Title: BTF3 (Transcription factor BTF3), Sus scrofa [F2Z5H8]

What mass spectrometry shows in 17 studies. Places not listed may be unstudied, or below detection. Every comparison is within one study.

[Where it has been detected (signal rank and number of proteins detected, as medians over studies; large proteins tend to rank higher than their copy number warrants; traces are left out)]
- pancreatic ductal organoids | #1200 of 8300 (1 study)
- ileum | #810 of 3300 (1 study)
- skeletal muscle | #430 of 780 (1 study)
- distal colon | #890 of 3200 (1 study)
- cecum | #960 of 3500 (1 study)
- peripheral blood mononuclear cells | #880 of 2800 (1 study)
- left ventricle | #1300 of 5000 (1 study)
- jejunum (Sus scrofa domesticus with Porcine epidemic diarrhea virus) | #650 of 1300 (1 study)
- jejunum | #680 of 1300 (1 study)
- duodenum | #1100 of 3500 (1 study)
- endometrium | #1400 of 5100 (1 study)
- right ventricle | #1500 of 5000 (1 study)
- right atrium | #1500 of 5200 (1 study)
- jejunum | #1300 of 3500 (1 study)
- left atrium | #1600 of 5200 (1 study)
- liver | #1700 of 5600 (1 study)
- kidney | #1400 of 3300 (1 study)
- anterior pituitary cells | #2100 of 6400 (1 study)
- heart left ventricle | #1500 of 3500 (1 study)
- lung lower lobe | #1600 of 3200 (1 study)
- airway leukocytes | #1400 of 2400 (1 study)
- pancreas | #2400 of 6500 (2 studies, 1800 to 3000)
- lung upper lobe | #1700 of 2900 (1 study)
- lung | #1600 of 2400 (1 study)
- proximal colon | #2000 of 3500 (1 study)
- stomach pylorus | #1900 of 3000 (1 study)
- granulosa cells | #2600 of 4300 (1 study)
- pituitary gland | #3700 of 6400 (1 study)